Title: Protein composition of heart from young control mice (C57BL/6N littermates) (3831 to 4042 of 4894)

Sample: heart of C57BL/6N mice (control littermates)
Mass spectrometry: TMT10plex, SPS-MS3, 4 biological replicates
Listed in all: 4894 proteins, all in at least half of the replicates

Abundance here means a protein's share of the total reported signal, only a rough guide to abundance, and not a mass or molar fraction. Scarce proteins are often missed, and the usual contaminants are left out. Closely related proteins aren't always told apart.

Schip1/Iqcj-Schip1 (Schwannomin-interacting protein 1) [P0DPB4]: 9.1 ppm; Mdc1 (Mediator of DNA damage checkpoint protein 1) [Q5PSV9]: 9.1 ppm; Slc27a4 (Long-chain fatty acid transport protein 4) [Q91VE0]: 9.1 ppm; Chsy1 (Chondroitin sulfate synthase 1) [Q6ZQ11]: 9.1 ppm; Mideas (Mitotic deacetylase associated SANT domain protein) [E9Q2I4]: 9.1 ppm; Wdfy4 (WD repeat- and FYVE domain-containing protein 4) [E9Q2M9]: 9 ppm; Abcc9 (ATP-binding cassette sub-family C member 9) [P70170]: 9 ppm; C9 (Complement component C9) [P06683]: 9 ppm; Fhip1b (FHF complex subunit HOOK-interacting protein 1B) [Q3U2I3]: 9 ppm; Babam2 (BRISC and BRCA1-A complex member 2) [Q8K3W0]: 9 ppm; Pde12 (2',5'-phosphodiesterase 12) [Q3TIU4]: 9 ppm; Oard1 (ADP-ribose glycohydrolase OARD1) [Q8R5F3]: 9 ppm; Atf7ip (Activating transcription factor 7-interacting protein 1) [Q7TT18]: 9 ppm; Lnpk (Endoplasmic reticulum junction formation protein lunapark) [Q7TQ95]: 9 ppm; Colec11 (Collectin-11) [Q3SXB8]: 8.9 ppm; Rap1a (Ras-related protein Rap-1A) [P62835]: 8.9 ppm; Atp5mc1/Atp5mc3/Atp5mc2 (ATP synthase F(0) complex subunit C1, mitochondrial) [Q9CR84]: 8.9 ppm; Ucp1 (Mitochondrial brown fat uncoupling protein 1) [P12242]: 8.9 ppm; Cep85 (Centrosomal protein of 85 kDa) [Q8BMK0]: 8.9 ppm; Bckdhb (2-oxoisovalerate dehydrogenase subunit beta, mitochondrial) [Q6P3A8]: 8.9 ppm; Thoc3 (THO complex subunit 3) [Q8VE80]: 8.9 ppm; Med22 (Mediator of RNA polymerase II transcription subunit 22) [Q62276]: 8.9 ppm; Kif5c (Kinesin heavy chain isoform 5C) [P28738]: 8.9 ppm; Psmg3 (Proteasome assembly chaperone 3) [Q9CZH3]: 8.9 ppm; Gtpbp3 (5-taurinomethyluridine-[tRNA] synthase subunit GTPB3, mitochondrial) [Q923K4]: 8.9 ppm; Mitf (Microphthalmia-associated transcription factor) [Q08874]: 8.8 ppm; Znf740 (Zinc finger protein 740) [Q6NZQ6]: 8.8 ppm; Immp1l (Mitochondrial inner membrane protease subunit 1) [Q9CQU8]: 8.8 ppm.
Jund (Transcription factor JunD) [P15066]: 8.8 ppm; Ghitm (Growth hormone-inducible transmembrane protein) [Q91VC9]: 8.8 ppm; Sh3bp5 (SH3 domain-binding protein 5) [Q9Z131]: 8.8 ppm; Ipo9 (Importin-9) [Q91YE6]: 8.8 ppm; Crtap (Cartilage-associated protein) [Q9CYD3]: 8.8 ppm; Arhgef11 (Rho guanine nucleotide exchange factor 11) [Q68FM7]: 8.8 ppm; Cryzl1 (Quinone oxidoreductase-like protein 1) [Q921W4]: 8.8 ppm; Ubn2 (Ubinuclein-2) [Q80WC1]: 8.8 ppm; Brd7 (Bromodomain-containing protein 7) [O88665]: 8.7 ppm; Wnk2 (Serine/threonine-protein kinase WNK2) [Q3UH66]: 8.7 ppm; Arl2 (ADP-ribosylation factor-like protein 2) [Q9D0J4]: 8.7 ppm; Smoc1 (SPARC-related modular calcium-binding protein 1) [Q8BLY1]: 8.7 ppm; Serpina10 (Protein Z-dependent protease inhibitor) [Q8R121]: 8.7 ppm; Naa12 (N-terminal amino-acid N(alpha)-acetyltransferase NatA) [Q9CQX6]: 8.7 ppm; Scaf4 (SR-related and CTD-associated factor 4) [Q7TSH6]: 8.7 ppm; Slit3 (Slit homolog 3 protein) [Q9WVB4]: 8.7 ppm; R3hcc1 (R3H and coiled-coil domain-containing protein 1) [Q8BSI6]: 8.7 ppm; Washc3 (WASH complex subunit 3) [Q9CR27]: 8.7 ppm; Ccdc86 (Coiled-coil domain-containing protein 86) [Q9JJ89]: 8.7 ppm; Fnta (Protein farnesyltransferase/geranylgeranyltransferase type-1 subunit alpha) [Q61239]: 8.7 ppm; Rfc1 (Replication factor C subunit 1) [P35601]: 8.7 ppm; Ccdc167 (Coiled-coil domain-containing protein 167) [Q9D162]: 8.7 ppm; Itgb1bp2 (Integrin beta-1-binding protein 2) [Q9R000]: 8.7 ppm; Nfat5 (Nuclear factor of activated T-cells 5) [Q9WV30]: 8.7 ppm; Poglut2 (Protein O-glucosyltransferase 2) [Q9JHP7]: 8.6 ppm; Timm22 (Mitochondrial import inner membrane translocase subunit Tim22) [Q9CQ85]: 8.6 ppm; Add2 (Beta-adducin) [Q9QYB8]: 8.6 ppm; Eif2b1 (Translation initiation factor eIF2B subunit alpha) [Q99LC8]: 8.6 ppm.
Psph (Phosphoserine phosphatase) [Q99LS3]: 8.6 ppm; Ppp1r14b (Protein phosphatase 1 regulatory subunit 14B) [Q62084]: 8.6 ppm; Gngt2 (Guanine nucleotide-binding protein G(I)/G(S)/G(O) subunit gamma-T2) [Q61017]: 8.6 ppm; Cnksr3 (Connector enhancer of kinase suppressor of ras 3) [Q8BMA3]: 8.6 ppm; Tmcc1 (Transmembrane and coiled-coil domains protein 1) [Q69ZZ6]: 8.6 ppm; Pdzrn3 (E3 ubiquitin-protein ligase PDZRN3) [Q69ZS0]: 8.6 ppm; Alkbh7 (Alpha-ketoglutarate-dependent dioxygenase alkB homolog 7, mitochondrial) [Q9D6Z0]: 8.6 ppm; Alox12 (Polyunsaturated fatty acid lipoxygenase ALOX12) [P39655]: 8.6 ppm; Lcp2 (Lymphocyte cytosolic protein 2) [Q60787]: 8.6 ppm; Exosc5 (Exosome complex component RRP46) [Q9CRA8]: 8.6 ppm; Ptpn1 (Tyrosine-protein phosphatase non-receptor type 1) [P35821]: 8.5 ppm; Wapl (Wings apart-like protein homolog) [Q65Z40]: 8.5 ppm; Thnsl1 (Threonine synthase-like 1) [Q8BH55]: 8.5 ppm; Cep135 (Centrosomal protein of 135 kDa) [Q6P5D4]: 8.5 ppm; Snip1 (Smad nuclear-interacting protein 1) [Q8BIZ6]: 8.5 ppm; Inpp5j (Phosphatidylinositol 4,5-bisphosphate 5-phosphatase A) [P59644]: 8.5 ppm; Uqcc4 (Ubiquinol-cytochrome c reductase complex assembly factor 4) [Q6RUT7]: 8.5 ppm; Sulf2 (Extracellular sulfatase Sulf-2) [Q8CFG0]: 8.5 ppm; F11r (Junctional adhesion molecule A) [O88792]: 8.5 ppm; Tia1 (Cytotoxic granule associated RNA binding protein TIA1) [P52912]: 8.4 ppm; Tssc4 (U5 small nuclear ribonucleoprotein TSSC4) [Q9JHE7]: 8.4 ppm; Pcbp4 (Poly(rC)-binding protein 4) [P57724]: 8.4 ppm; Ndel1 (Nuclear distribution protein nudE-like 1) [Q9ERR1]: 8.4 ppm; Tprkb (EKC/KEOPS complex subunit Tprkb) [Q8QZZ7]: 8.4 ppm; Dpep1 (Dipeptidase 1) [P31428]: 8.4 ppm; Papola (Poly(A) polymerase alpha) [Q61183]: 8.4 ppm; D17h6s53e (Uncharacterized protein C6orf47 homolog) [Q9Z1R4]: 8.4 ppm; Kcnj11 (ATP-sensitive inward rectifier potassium channel 11) [Q61743]: 8.4 ppm.
Kcmf1 (E3 ubiquitin-protein ligase KCMF1) [Q80UY2]: 8.4 ppm; Apbb1 (Amyloid beta precursor protein binding family B member 1) [Q9QXJ1]: 8.4 ppm; Bop1 (Ribosome biogenesis protein BOP1) [P97452]: 8.3 ppm; Golph3l (Golgi phosphoprotein 3-like) [Q8R088]: 8.3 ppm; Numbl (Numb-like protein) [O08919]: 8.3 ppm; Gltp (Glycolipid transfer protein) [Q9JL62]: 8.3 ppm; Plekhf1 (Pleckstrin homology domain-containing family F member 1) [Q3TB82]: 8.3 ppm; Tbx5 (T-box transcription factor TBX5) [P70326]: 8.3 ppm; Ints14 (Integrator complex subunit 14) [Q8R3P6]: 8.2 ppm; Gramd4 (GRAM domain-containing protein 4) [Q8CB44]: 8.2 ppm; Ess2 (Splicing factor ESS-2 homolog) [O70279]: 8.2 ppm; Pes1 (Pescadillo homolog) [Q9EQ61]: 8.2 ppm; Tcf7l2 (Transcription factor 7-like 2) [Q924A0]: 8.2 ppm; Adamtsl5 (ADAMTS-like 5) [D3Z689]: 8.2 ppm; Zfp185 (Zinc finger protein 185) [G5E8W8]: 8.2 ppm; Trim7 (E3 ubiquitin-protein ligase TRIM7) [Q923T7]: 8.2 ppm; Stx4 (Syntaxin-4) [P70452]: 8.2 ppm; Pold1 (DNA polymerase delta catalytic subunit) [P52431]: 8.2 ppm; Taok2 (Serine/threonine-protein kinase TAO2) [Q6ZQ29]: 8.1 ppm; Il6st (Interleukin-6 receptor subunit beta) [Q00560]: 8.1 ppm; Smyd3 (Histone-lysine N-methyltransferase SMYD3) [Q9CWR2]: 8.1 ppm; Znhit2 (Zinc finger HIT domain-containing protein 2) [Q9QY66]: 8.1 ppm; Mgme1 (Mitochondrial genome maintenance exonuclease 1) [Q9CXC3]: 8.1 ppm; Stk25 (Serine/threonine-protein kinase 25) [Q9Z2W1]: 8.1 ppm; Nrbp1 (Nuclear receptor-binding protein) [Q99J45]: 8.1 ppm; Agap1 (Arf-GAP with GTPase, ANK repeat and PH domain-containing protein 1) [Q8BXK8]: 8.1 ppm; Stmn2 (Stathmin-2) [P55821]: 8.1 ppm; Nup133 (Nuclear pore complex protein Nup133) [Q8R0G9]: 8.1 ppm.
Ercc5 (DNA excision repair protein ERCC-5) [P35689]: 8 ppm; Foxp1 (Forkhead box protein P1) [H3BJR8]: 8 ppm; Smpdl3a (Cyclic GMP-AMP phosphodiesterase SMPDL3A) [P70158]: 8 ppm; C1qc (Complement C1q subcomponent subunit C) [Q02105]: 8 ppm; Egln1 (Egl nine homolog 1) [Q91YE3]: 8 ppm; Abr (Active breakpoint cluster region-related protein) [Q5SSL4]: 8 ppm; Senp1 (Sentrin-specific protease 1) [P59110]: 8 ppm; Eif1a (Eukaryotic translation initiation factor 1A) [Q60872]: 8 ppm; Timm17a (Mitochondrial import inner membrane translocase subunit Tim17-A) [Q9Z0V8]: 8 ppm; Igkv4-58 (Ig kappa chain V-IV region S107B) [P01680]: 8 ppm; Abhd4 ((Lyso)-N-acylphosphatidylethanolamine lipase) [Q8VD66]: 7.9 ppm; Rab22a (Ras-related protein Rab-22A) [P35285]: 7.9 ppm; Arsa (Arylsulfatase A) [P50428]: 7.9 ppm; Vps13a (Intermembrane lipid transfer protein VPS13A) [Q5H8C4]: 7.9 ppm; Pus10 (tRNA pseudouridine synthase Pus10) [Q9D3U0]: 7.9 ppm; Pabir1 (P2R1A-PPP2R2A-interacting phosphatase regulator 1) [Q9DB52]: 7.9 ppm; Tatdn1 (Deoxyribonuclease TATDN1) [Q6P8M1]: 7.9 ppm; Prpsap2 (Phosphoribosyl pyrophosphate synthase-associated protein 2) [Q8R574]: 7.9 ppm; Tcf25 (Ribosome quality control complex subunit TCF25) [Q8R3L2]: 7.9 ppm; Itga3 (Integrin alpha-3) [Q62470]: 7.9 ppm; Osgepl1 (tRNA N6-adenosine threonylcarbamoyltransferase, mitochondrial) [Q6PEB4]: 7.8 ppm; Gm55359 (Predicted gene, 55359) [A0A2I3BQS8]: 7.8 ppm; Arid2 (AT-rich interactive domain-containing protein 2) [E9Q7E2]: 7.8 ppm; Colec12 (Collectin-12) [Q8K4Q8]: 7.8 ppm; Prpf18 (Pre-mRNA-splicing factor 18) [Q8BM39]: 7.8 ppm; Enoph1 (Enolase-phosphatase E1) [Q8BGB7]: 7.8 ppm; Nsd1 (Histone-lysine N-methyltransferase, H3 lysine-36 specific) [O88491]: 7.8 ppm; Nubp1 (Cytosolic Fe-S cluster assembly factor NUBP1) [Q9R060]: 7.7 ppm.
Plxna1 (Plexin-A1) [P70206]: 7.7 ppm; Scaper (S phase cyclin A-associated protein in the ER) [F8VQ70]: 7.7 ppm; Ubr2 (E3 ubiquitin-protein ligase UBR2) [Q6WKZ8]: 7.7 ppm; Arhgap27 (Rho GTPase-activating protein 27) [A2AB59]: 7.7 ppm; Armc8 (Armadillo repeat-containing protein 8) [Q9DBR3]: 7.7 ppm; Adarb1 (Double-stranded RNA-specific editase 1) [Q91ZS8]: 7.7 ppm; Apcs (Serum amyloid P-component) [P12246]: 7.7 ppm; Tdrp (Testis development-related protein) [Q8C5P7]: 7.7 ppm; Slu7 (Pre-mRNA-splicing factor SLU7) [Q8BHJ9]: 7.7 ppm; Epm2aip1 (EPM2A-interacting protein 1) [Q8VEH5]: 7.7 ppm; Ighv1-18 (Immunoglobulin heavy variable V1-18) [A0A0A6YXN4]: 7.7 ppm; Sirt4 (NAD-dependent protein lipoamidase sirtuin-4, mitochondrial) [Q8R216]: 7.7 ppm; Cxcl12 (Stromal cell-derived factor 1) [P40224]: 7.7 ppm; Dyrk4 (Dual specificity tyrosine-phosphorylation-regulated kinase 4) [Q8BI55]: 7.7 ppm; Hnmt (Histamine N-methyltransferase) [Q91VF2]: 7.7 ppm; Taf3 (Transcription initiation factor TFIID subunit 3) [Q5HZG4]: 7.7 ppm; Vmac (Vimentin-type intermediate filament-associated coiled-coil protein) [Q8BP01]: 7.6 ppm; Osbpl6 (Oxysterol-binding protein-related protein 6) [Q8BXR9]: 7.6 ppm; Ccdc137 (Coiled-coil domain-containing protein 137) [Q8R0K4]: 7.6 ppm; Crppa (D-ribitol-5-phosphate cytidylyltransferase) [Q5RJG7]: 7.6 ppm; Tradd (Tumor necrosis factor receptor type 1-associated DEATH domain protein) [Q3U0V2]: 7.6 ppm; Cdc42ep4 (Cdc42 effector protein 4) [Q9JM96]: 7.6 ppm; Plekhf2 (Pleckstrin homology domain-containing family F member 2) [Q91WB4]: 7.6 ppm; Rnaseh2a (Ribonuclease H2 subunit A) [Q9CWY8]: 7.6 ppm; Pon3 (Serum paraoxonase/lactonase 3) [Q62087]: 7.5 ppm; Brcc3 (Lys-63-specific deubiquitinase BRCC36) [P46737]: 7.5 ppm, detected in 3 of 4; Dtnbp1 (Dysbindin) [Q91WZ8]: 7.5 ppm; Acot11 (Acyl-coenzyme A thioesterase 11) [Q8VHQ9]: 7.5 ppm.
Plcl2 (Inactive phospholipase C-like protein 2) [Q8K394]: 7.5 ppm; Nkap/Nkapl (NF-kappa-B-activating protein) [Q9D0F4]: 7.5 ppm; Smug1 (Single-strand selective monofunctional uracil DNA glycosylase) [Q6P5C5]: 7.5 ppm; Syn2 (Synapsin-2) [Q64332]: 7.5 ppm; Plekhg1 (Pleckstrin homology domain containing, family G (with RhoGef domain) member 1) [Q3UX37]: 7.5 ppm; Cyld (Ubiquitin carboxyl-terminal hydrolase CYLD) [Q80TQ2]: 7.5 ppm; Vps35l (VPS35 endosomal protein-sorting factor-like) [Q8BWQ6]: 7.5 ppm; Twnk (Twinkle mtDNA helicase) [Q8CIW5]: 7.5 ppm; Mrpl32 (Large ribosomal subunit protein bL32m) [Q9DCI9]: 7.5 ppm; Kifbp (KIF-binding protein) [Q6ZPU9]: 7.4 ppm; Nup107 (Nuclear pore complex protein Nup107) [Q8BH74]: 7.4 ppm; Ifitm2 (Interferon-induced transmembrane protein 2) [Q99J93]: 7.4 ppm; Pttg1 (Securin) [Q9CQJ7]: 7.4 ppm; Bloc1s1 (Biogenesis of lysosome-related organelles complex 1 subunit 1) [O55102]: 7.4 ppm; Enpp2 (Autotaxin) [Q9R1E6]: 7.4 ppm; Bcs1l (Mitochondrial chaperone BCS1) [Q9CZP5]: 7.3 ppm; Prr12 (Proline-rich protein 12) [E9PYL2]: 7.3 ppm; Rabac1 (Prenylated Rab acceptor protein 1) [Q9Z0S9]: 7.3 ppm; Hbb-bh1/Hbb-bh0 (Hemoglobin subunit beta-H1) [P04444]: 7.3 ppm; Trappc5 (Trafficking protein particle complex subunit 5) [Q9CQA1]: 7.3 ppm; Ppp4r3b (Serine/threonine-protein phosphatase 4 regulatory subunit 3B) [Q922R5]: 7.3 ppm; Timmdc1 (Complex I assembly factor TIMMDC1, mitochondrial) [Q8BUY5]: 7.3 ppm; Elf1 (ETS-related transcription factor Elf-1) [Q60775]: 7.3 ppm; Cpb2 (Carboxypeptidase B2) [Q9JHH6]: 7.3 ppm; Vrk2 (Serine/threonine-protein kinase VRK2) [Q8BN21]: 7.3 ppm; Rlig1 (RNA ligase 1) [Q8BHN7]: 7.3 ppm; Fgf13 (Fibroblast growth factor 13) [P70377]: 7.3 ppm; Med17 (Mediator of RNA polymerase II transcription subunit 17) [Q8VCD5]: 7.2 ppm.
Ypel5 (Protein yippee-like 5) [P62700]: 7.2 ppm; Trappc4 (Trafficking protein particle complex subunit 4) [Q9ES56]: 7.2 ppm; Lnx2 (Ligand of Numb protein X 2) [Q91XL2]: 7.2 ppm; Fbrsl1 (Fibrosin-like 1) [E9PUB6]: 7.2 ppm; Rin3 (Ras and Rab interactor 3) [P59729]: 7.2 ppm; Tanc1 (Protein TANC1) [Q0VGY8]: 7.2 ppm; Qsox2 (Sulfhydryl oxidase 2) [Q3TMX7]: 7.2 ppm; Znf346 (Zinc finger protein 346) [Q9R0B7]: 7.2 ppm; Togaram1 (TOG array regulator of axonemal microtubules protein 1) [Q6A070]: 7.2 ppm; N4bp3 (NEDD4-binding protein 3) [Q8C7U1]: 7.2 ppm; Zmat2 (Zinc finger matrin-type protein 2) [Q9CPW7]: 7.1 ppm; Slc25a31 (ADP/ATP translocase 4) [Q3V132]: 7.1 ppm; Arhgef40 (Rho guanine nucleotide exchange factor 40) [Q3UPH7]: 7.1 ppm; Pi4ka (Phosphatidylinositol 4-kinase alpha) [E9Q3L2]: 7.1 ppm; Epg5 (Ectopic P granules protein 5 homolog) [Q80TA9]: 7.1 ppm; Tubgcp6 (Gamma-tubulin complex component 6) [G5E8P0]: 7.1 ppm.